Title: Mus musculus Rnaseh1, Ribonuclease H1

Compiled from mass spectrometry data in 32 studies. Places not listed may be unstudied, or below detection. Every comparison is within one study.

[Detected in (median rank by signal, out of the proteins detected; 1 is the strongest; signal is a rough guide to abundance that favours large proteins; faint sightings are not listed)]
• mast cells — rank 3100 of 6600 (1 study)
• MH22a cells — rank 3600 of 6300 (1 study)
• pancreatic cancer organoids — rank 3400 of 5100 (1 study)
• lung adenocarcinoma cells — rank 3500 of 5500 (1 study)
• CD8+ T cells — rank 4000 of 7100 (5 studies, 3500 to 4700)
• CD4+ T cells — rank 4300 of 7500 (2 studies, 4300 to 4400)
• embryonic stem cells — rank 4400 of 7700 (2 studies, 4000 to 4800)
• CGR8 cells — rank 4100 of 6000 (1 study)
• activated B cells — rank 5000 of 7800 (2 studies, 4800 to 5200)
• microglia — rank 5200 of 8300 (2 studies, 4900 to 5600)
• peritoneal macrophages — rank 4700 of 6800 (1 study)
• kidney glomerulus — rank 5400 of 8800 (1 study)
• thymus — rank 5300 of 7900 (2 studies, 5100 to 5400)
• spleen — rank 5400 of 8200 (2 studies, 5100 to 5600)
• IMG microglial cells — rank 5400 of 8100 (1 study)
• hepatoma cells — rank 5600 of 8600 (1 study)
• BV-2 cells — rank 5400 of 8100 (1 study)
• testis — rank 6200 of 9600 (2 studies, 5300 to 7100)
• glomeruli — rank 6700 of 9700 (1 study)

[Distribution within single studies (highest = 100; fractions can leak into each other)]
• fractions of neural stem cells: nucleus 100, cytosol 3, whole 3

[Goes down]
• anti-CD40 + IL-4 (40 h) vs naive [B cells purified from lymph nodes of adult C57BL/6 mice]: 3.6-fold (n=3)
• anti-IgM + IL-4 (40 h) vs naive [B cells purified from lymph nodes of adult C57BL/6 mice]: 3.3-fold (n=3)
• Compound 27 Elovl1 inhibitor (5 days) vs vehicle [cytoplasmic fraction of bone marrow cells from INR leukemic mice co-cultured with bone marrow endothelial cells]: 1.8-fold (n=3)
• IgE, IL-4 and IL-33 vs untreated [cultured primary mouse mast cells]: 1.9-fold (n=4)
• beta-cell Vps41 knockout vs floxed control [pancreatic islets of female mice]: 2.2-fold (n=3)

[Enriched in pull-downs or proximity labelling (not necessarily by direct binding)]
• RNA:ISD hybrid vs single-stranded ISD DNA [nucleic acid affinity pull-downs from lysates of mouse RAW 264.7 macrophages]: 4.3-fold (n=4)

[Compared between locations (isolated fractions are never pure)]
• nucleus vs whole cell input [mouse neural stem cells]: 33-fold higher (n=4)
• nucleus vs cytosol [mouse neural stem cells]: 32-fold higher (n=4)